**Xenopus laevis ercc2.L – General transcription and DNA repair factor IIH helicase subunit XPD**

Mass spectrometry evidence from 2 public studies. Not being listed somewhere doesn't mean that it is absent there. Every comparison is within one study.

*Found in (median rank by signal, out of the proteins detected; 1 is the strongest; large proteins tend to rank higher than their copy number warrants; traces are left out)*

• oocytes	rank 2800 of 5100 (1 study)

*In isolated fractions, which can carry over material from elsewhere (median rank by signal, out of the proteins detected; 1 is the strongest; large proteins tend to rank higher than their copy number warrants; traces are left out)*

• egg extract, chromatin	rank 160 of 1200 (1 study)

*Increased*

• UV-C (2000 J/m2) treated vs untreated sperm chromatin, both in mock-depleted extract, in chromatin-bound proteins from sperm chromatin incubated in Xenopus laevis egg extract: 2.3× (n=4)